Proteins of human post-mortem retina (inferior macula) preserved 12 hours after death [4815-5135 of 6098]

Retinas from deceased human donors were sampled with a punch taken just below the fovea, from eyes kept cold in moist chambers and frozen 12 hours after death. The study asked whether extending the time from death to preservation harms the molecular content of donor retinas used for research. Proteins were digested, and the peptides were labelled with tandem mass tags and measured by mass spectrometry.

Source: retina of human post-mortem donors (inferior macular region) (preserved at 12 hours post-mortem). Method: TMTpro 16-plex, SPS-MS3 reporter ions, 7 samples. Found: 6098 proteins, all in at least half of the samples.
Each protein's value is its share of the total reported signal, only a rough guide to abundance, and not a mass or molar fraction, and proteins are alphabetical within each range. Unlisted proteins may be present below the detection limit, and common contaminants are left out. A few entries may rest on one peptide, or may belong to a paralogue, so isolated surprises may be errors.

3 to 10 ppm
AAGAB (Alpha- and gamma-adaptin-binding protein p34); ABCA5 (Cholesterol transporter ABCA5); ABCB4 (Phosphatidylcholine translocator ABCB4); ABCD2 (ATP-binding cassette sub-family D member 2); ABHD17B (Alpha/beta hydrolase domain-containing protein 17B); ACOX3 (Peroxisomal acyl-coenzyme A oxidase 3); ACSS1 (Acetyl-coenzyme A synthetase 2-like, mitochondrial); ACTL6B (Actin-like protein 6B); AFAP1L2 (Actin filament-associated protein 1-like 2); AGAP3 (Arf-GAP with GTPase, ANK repeat and PH domain-containing protein 3); AHDC1 (Transcription factor Gibbin); AK5 (Adenylate kinase isoenzyme 5); AKR7A3 (Aldo-keto reductase family 7 member A3); AKT2 (RAC-beta serine/threonine-protein kinase).
ALG5 (Dolichyl-phosphate beta-glucosyltransferase); ANO6 (Anoctamin-6); ARF3 (ADP-ribosylation factor 3); ARHGAP10 (Rho GTPase-activating protein 10); ARL8B (ADP-ribosylation factor-like protein 8B); ATAD3B (ATPase family AAA domain-containing protein 3B); ATCAY (Caytaxin); ATG13 (Autophagy-related protein 13); B3GLCT (Beta-1,3-glucosyltransferase); BLTP2 (Bridge-like lipid transfer protein family member 2); BRD8 (Bromodomain-containing protein 8); BUD23 (18S rRNA (guanine-N(7))-methyltransferase); C1GALT1 (Glycoprotein-N-acetylgalactosamine 3-beta-galactosyltransferase 1); CASKIN2 (Caskin-2).
CCDC28A (Coiled-coil domain-containing protein 28A); CCDC9 (Coiled-coil domain-containing protein 9); CD46 (Membrane cofactor protein); CDC37L1 (Hsp90 co-chaperone Cdc37-like 1); CDH11 (Cadherin-11); CDH20 (Cadherin-20); CELF4 (CUGBP Elav-like family member 4); CEP290 (Centrosomal protein of 290 kDa); CEP97 (Centrosomal protein of 97 kDa); CGN (Cingulin); CHCHD10 (Coiled-coil-helix-coiled-coil-helix domain-containing protein 10, mitochondrial); CHD7 (Chromodomain-helicase-DNA-binding protein 7); CHMP2B (Charged multivesicular body protein 2b); CLCC1 (Chloride channel CLIC-like protein 1).
CLEC3B (Tetranectin); CLN6 (Ceroid-lipofuscinosis neuronal protein 6); CNKSR2 (Connector enhancer of kinase suppressor of ras 2); CNN1 (Calponin-1); COIL (Coilin); CPEB4 (Cytoplasmic polyadenylation element-binding protein 4); CPS1 (Carbamoyl-phosphate synthase [ammonia], mitochondrial); CPVL (Probable serine carboxypeptidase CPVL); CRADD (Death domain-containing protein CRADD); CTDSPL2 (CTD small phosphatase-like protein 2); CTIF (CBP80/20-dependent translation initiation factor); DBR1 (Lariat debranching enzyme); DCK (Deoxycytidine kinase); DDX41 (Probable ATP-dependent RNA helicase DDX41).
DEGS1 (Sphingolipid delta(4)-desaturase DES1); DGKI (Diacylglycerol kinase iota); DHCR7 (7-dehydrocholesterol reductase); DHX29 (ATP-dependent RNA helicase DHX29); DIAPH2 (Protein diaphanous homolog 2); DLG5 (Disks large homolog 5); DNAJC2 (DnaJ homolog subfamily C member 2); DOCK1 (Dedicator of cytokinesis protein 1); DOCK4 (Dedicator of cytokinesis protein 4); DTNB (Dystrobrevin beta); EBAG9 (Receptor-binding cancer antigen expressed on SiSo cells); EDIL3 (EGF-like repeat and discoidin I-like domain-containing protein 3); EFHD1 (EF-hand domain-containing protein D1); EIF2AK4 (eIF-2-alpha kinase GCN2).
ELAPOR2 (Endosome/lysosome-associated apoptosis and autophagy regulator family member 2); ELMO1 (Engulfment and cell motility protein 1); ELOA (Elongin-A); EMC4 (ER membrane protein complex subunit 4); EP400 (E1A-binding protein p400); ERO1B (ERO1-like protein beta); EXOC6 (Exocyst complex component 6); FAM114A1 (Protein NOXP20); FAM177A1 (Protein FAM177A1); FARS2 (Phenylalanine--tRNA ligase, mitochondrial); FBXL15 (F-box/LRR-repeat protein 15); FMNL2 (Formin-like protein 2); FNDC3A (Fibronectin type-III domain-containing protein 3A); FOXK2 (Forkhead box protein K2).
FRG1 (Protein FRG1); FTSJ3 (pre-rRNA 2'-O-ribose RNA methyltransferase FTSJ3); GABARAP (Gamma-aminobutyric acid receptor-associated protein); GAS7 (Growth arrest-specific protein 7); GATAD2A (Transcriptional repressor p66-alpha); GBP4 (Guanylate-binding protein 4); GGA3 (ADP-ribosylation factor-binding protein GGA3); GNL2 (Nucleolar GTP-binding protein 2); GOLGA5 (Golgin subfamily A member 5); GOPC (Golgi-associated PDZ and coiled-coil motif-containing protein); GPD1 (Glycerol-3-phosphate dehydrogenase [NAD(+)], cytoplasmic); GPR179 (Probable G-protein coupled receptor 179); GPRASP1 (G-protein coupled receptor-associated sorting protein 1); GRAMD4 (GRAM domain-containing protein 4).
HCFC2 (Host cell factor 2); HCN2 (Potassium/sodium hyperpolarization-activated cyclic nucleotide-gated channel 2); HDAC3 (Histone deacetylase 3); HDAC5 (Histone deacetylase 5); HERC1 (Probable E3 ubiquitin-protein ligase HERC1); HERC3 (Probable E3 ubiquitin-protein ligase HERC3); HIF1AN (Hypoxia-inducible factor 1-alpha inhibitor); HIP1 (Huntingtin-interacting protein 1); HLA-B (HLA class I histocompatibility antigen, B alpha chain); HYCC1 (Hyccin); IFT140 (Intraflagellar transport protein 140 homolog); IFT70A (Intraflagellar transport protein 70A); IFT74 (Intraflagellar transport protein 74 homolog); IGKV1D-33 (Immunoglobulin kappa variable 1D-33).
IL6ST (Interleukin-6 receptor subunit beta); ILRUN (Protein ILRUN); INTS1 (Integrator complex subunit 1); INTS5 (Integrator complex subunit 5); ITFG1 (T-cell immunomodulatory protein); ITGB4 (Integrin beta-4); ITM2C (Integral membrane protein 2C); ITSN2 (Intersectin-2); KATNAL1 (Katanin p60 ATPase-containing subunit A-like 1); KATNB1 (Katanin p80 WD40 repeat-containing subunit B1); KCNA2 (Potassium voltage-gated channel subfamily A member 2); KCND3 (A-type voltage-gated potassium channel KCND3); KCNIP4 (Kv channel-interacting protein 4); KCNJ10 (ATP-sensitive inward rectifier potassium channel 10).
KCTD10 (BTB/POZ domain-containing adapter for CUL3-mediated RhoA degradation protein 3); KCTD8 (BTB/POZ domain-containing protein KCTD8); KLHL11 (Kelch-like protein 11); LACTB (Serine beta-lactamase-like protein LACTB, mitochondrial); LAMTOR3 (Ragulator complex protein LAMTOR3); LDAH (Lipid droplet-associated hydrolase); LIMK1 (LIM domain kinase 1); LPCAT3 (Lysophospholipid acyltransferase 5); LRRC58 (Leucine-rich repeat-containing protein 58); LSR (Lipolysis-stimulated lipoprotein receptor); MAP4K4 (Mitogen-activated protein kinase kinase kinase kinase 4); MARK4 (MAP/microtubule affinity-regulating kinase 4); MAVS (Mitochondrial antiviral-signaling protein); MBD2 (Methyl-CpG-binding domain protein 2).
MCFD2 (Multiple coagulation factor deficiency protein 2); MDGA2 (MAM domain-containing glycosylphosphatidylinositol anchor protein 2); MET (Hepatocyte growth factor receptor); MFSD4A (Major facilitator superfamily domain-containing protein 4A); MIB2 (E3 ubiquitin-protein ligase MIB2); MIPEP (Mitochondrial intermediate peptidase); MKRN3 (E3 ubiquitin-protein ligase makorin-3); MLC1 (Membrane protein MLC1); MRPL2 (Large ribosomal subunit protein uL2m); MRPL21 (Large ribosomal subunit protein bL21m); MRPL23 (Large ribosomal subunit protein uL23m); MRPL42 (Large ribosomal subunit protein mL42); MRPS16 (Small ribosomal subunit protein bS16m); MRPS21 (Small ribosomal subunit protein bS21m).
MRPS6 (Small ribosomal subunit protein bS6m); MSANTD2 (Myb/SANT-like DNA-binding domain-containing protein 2); MTARC2 (Mitochondrial amidoxime reducing component 2); MTHFS (5-formyltetrahydrofolate cyclo-ligase); MTM1 (Myotubularin); MTMR7 (Phosphatidylinositol-3-phosphate phosphatase MTMR7); MTNAP1 (Mitochondrial nucleoid-associated protein 1); MTR (Methionine synthase); MTUS2 (Microtubule-associated tumor suppressor candidate 2); MYADM (Myeloid-associated differentiation marker); MYL6B (Myosin light chain 6B); MYO9B (Unconventional myosin-IXb); NACAD (NAC-alpha domain-containing protein 1); NCCRP1 (F-box only protein 50).
NCK1 (SH2/SH3 adapter protein NCK1); NCOA2 (Nuclear receptor coactivator 2); NECAB2 (N-terminal EF-hand calcium-binding protein 2); NECAP2 (Adaptin ear-binding coat-associated protein 2); NF2 (Merlin); NFX1 (Transcriptional repressor NF-X1); NHLRC3 (NHL repeat-containing protein 3); NIFK (MKI67 FHA domain-interacting nucleolar phosphoprotein); NOL11 (Nucleolar protein 11); NOP2 (28S rRNA (cytosine(4447)-C(5))-methyltransferase); NPTX1 (Neuronal pentraxin-1); NR2C2 (Nuclear receptor subfamily 2 group C member 2); NUDT14 (Uridine diphosphate glucose pyrophosphatase NUDT14); NUDT18 (8-oxo-dGDP phosphatase NUDT18).
OLFM3 (Noelin-3); PAX6 (Paired box protein Pax-6); PCDH15 (Protocadherin-15); PES1 (Pescadillo homolog); PFDN5 (Prefoldin subunit 5); PHLDA3 (Pleckstrin homology-like domain family A member 3); PIGU (GPI-anchor transamidase component PIGU); PLXNA4 (Plexin-A4); PMF1 (Polyamine-modulated factor 1); PMM2 (Phosphomannomutase 2); PNMA8A (Paraneoplastic antigen-like protein 8A); PNMA8B (Paraneoplastic antigen-like protein 8B); POLR1A (DNA-directed RNA polymerase I subunit RPA1); POLR2L (DNA-directed RNA polymerases I, II, and III subunit RPABC5).
POLR3B (DNA-directed RNA polymerase III subunit RPC2); PPAN (Suppressor of SWI4 1 homolog); PPP1R14B (Protein phosphatase 1 regulatory subunit 14B); PPP1R3F (Protein phosphatase 1 regulatory subunit 3F); PPP1R9B (Neurabin-2); PRDM8 (PR domain zinc finger protein 8); PRMT9 (Protein arginine N-methyltransferase 9); PROX1 (Prospero homeobox protein 1); PRRC2B (Protein PRRC2B); PTPN9 (Tyrosine-protein phosphatase non-receptor type 9); PTPRC (Receptor-type tyrosine-protein phosphatase C); PTPRJ (Receptor-type tyrosine-protein phosphatase eta); PURG (Purine-rich element-binding protein gamma); PWP2 (Periodic tryptophan protein 2 homolog).
PYM1 (Partner of Y14 and mago); RAB11FIP2 (Rab11 family-interacting protein 2); RBL2 (Retinoblastoma-like protein 2); RBP4 (Retinol-binding protein 4); RCE1 (CAAX prenyl protease 2); RENBP (N-acylglucosamine 2-epimerase); RETREG3 (Reticulophagy regulator 3); RHOQ (Rho-related GTP-binding protein RhoQ); RIF1 (Telomere-associated protein RIF1); RIT1 (GTP-binding protein Rit1); RNASE1 (Ribonuclease pancreatic); RNLS (Renalase); RORA (Nuclear receptor ROR-alpha); RPF2 (Ribosome production factor 2 homolog).
RPL36AL (Ribosomal protein eL42-like); RPL7L1 (Ribosomal protein uL30-like); RRAGC (Ras-related GTP-binding protein C); RRP7A (Ribosomal RNA-processing protein 7 homolog A); RSBN1L (Lysine-specific demethylase RSBN1L); RSRC1 (Serine/Arginine-related protein 53); RXRB (Retinoic acid receptor RXR-beta); RYBP (RING1 and YY1-binding protein); SAMD8 (Sphingomyelin synthase-related protein 1); SAP130 (Histone deacetylase complex subunit SAP130); SCAF11 (Protein SCAF11); SCARB1 (Scavenger receptor class B member 1); SCN7A (Sodium channel protein type 7 subunit alpha); SCYL2 (SCY1-like protein 2).
SEC24A (Protein transport protein Sec24A); SELENOH (Selenoprotein H); SELENOM (Selenoprotein M); SEPSECS (O-phosphoseryl-tRNA(Sec) selenium transferase); SERINC3 (Serine incorporator 3); SESTD1 (SEC14 domain and spectrin repeat-containing protein 1); SETD1A (Histone-lysine N-methyltransferase SETD1A); SETD2 (Histone-lysine N-methyltransferase SETD2); SGPL1 (Sphingosine-1-phosphate lyase 1); SLC22A5 (Organic cation/carnitine transporter 2); SLC29A1 (Equilibrative nucleoside transporter 1); SLC30A1 (Proton-coupled zinc antiporter SLC30A1); SLC6A15 (Sodium-dependent neutral amino acid transporter B(0)AT2); SLC6A17 (Sodium-dependent neutral amino acid transporter SLC6A17).
SLC6A20 (Sodium- and chloride-dependent transporter XTRP3); SMARCD3 (SWI/SNF-related matrix-associated actin-dependent regulator of chromatin subfamily D member 3); SMG5 (Nonsense-mediated mRNA decay factor SMG5); SMN1 (Survival motor neuron protein); SNRK (SNF-related serine/threonine-protein kinase); SP3 (Transcription factor Sp3); SPRYD3 (SPRY domain-containing protein 3); SQOR (Sulfide:quinone oxidoreductase, mitochondrial); SRCAP (Helicase SRCAP); SRR (Serine racemase); SUPT4H1 (Transcription elongation factor SPT4); SVOP (Synaptic vesicle 2-related protein); SZRD1 (SUZ RNA-binding domain-containing); TAF2 (Transcription initiation factor TFIID subunit 2).
TBC1D4 (TBC1 domain family member 4); TBC1D5 (TBC1 domain family member 5); TBCK (TBC domain-containing protein kinase-like protein); TEX2 (Testis-expressed protein 2); TGFB1I1 (Transforming growth factor beta-1-induced transcript 1 protein); TGFBRAP1 (Transforming growth factor-beta receptor-associated protein 1); THTPA (Thiamine-triphosphatase); TIMMDC1 (Complex I assembly factor TIMMDC1, mitochondrial); TLK2 (Serine/threonine-protein kinase tousled-like 2); TMEM147 (BOS complex subunit TMEM147); TMEM263 (Transmembrane protein 263); TMEM41B (Transmembrane protein 41B); TMPPE (Transmembrane protein with metallophosphoesterase domain); TMTC3 (Protein O-mannosyl-transferase TMTC3).
TNIK (TRAF2 and NCK-interacting protein kinase); TRAF3 (TNF receptor-associated factor 3); TRAF3IP1 (TRAF3-interacting protein 1); TRIM67 (Tripartite motif-containing protein 67); TRIM68 (E3 ubiquitin-protein ligase TRIM68); TRIOBP (TRIO and F-actin-binding protein); TSC2 (Tuberin); TSPYL5 (Testis-specific Y-encoded-like protein 5); TSR1 (Pre-rRNA-processing protein TSR1 homolog); TUBG1 (Tubulin gamma-1 chain); UBE2G2 (Ubiquitin-conjugating enzyme E2 G2); UBE2L6 (Ubiquitin/ISG15-conjugating enzyme E2 L6); UBE2Q1 (Ubiquitin-conjugating enzyme E2 Q1); UBL7 (Ubiquitin-like protein 7).
UBP1 (Upstream-binding protein 1); UBR2 (E3 ubiquitin-protein ligase UBR2); UHRF2 (E3 ubiquitin-protein ligase UHRF2); ULK3 (Serine/threonine-protein kinase ULK3); USP13 (Ubiquitin carboxyl-terminal hydrolase 13); USP16 (Ubiquitin carboxyl-terminal hydrolase 16); UTP14A (U3 small nucleolar RNA-associated protein 14 homolog A); UTP20 (Small subunit processome component 20 homolog); UXT (Protein UXT); VAMP1 (Vesicle-associated membrane protein 1); VASP (Vasodilator-stimulated phosphoprotein); VAV3 (Guanine nucleotide exchange factor VAV3); VMA22 (Vacuolar ATPase assembly protein VMA22); VRK3 (Serine/threonine-protein kinase VRK3).
WARS2 (Tryptophan--tRNA ligase, mitochondrial); WASF1 (Actin-binding protein WASF1); WASHC2A (WASH complex subunit 2A); WDR19 (WD repeat-containing protein 19); WDR6 (tRNA (34-2'-O)-methyltransferase regulator WDR6); WRAP73 (WD repeat-containing protein WRAP73); XRN1 (5'-3' exoribonuclease 1); YOD1 (Ubiquitin thioesterase OTU1); ZBTB20 (Zinc finger and BTB domain-containing protein 20); ZFY (Zinc finger Y-chromosomal protein); ZMYND11 (Zinc finger MYND domain-containing protein 11); ZNF609 (Zinc finger protein 609); ZNG1B (Zinc-regulated GTPase metalloprotein activator 1B).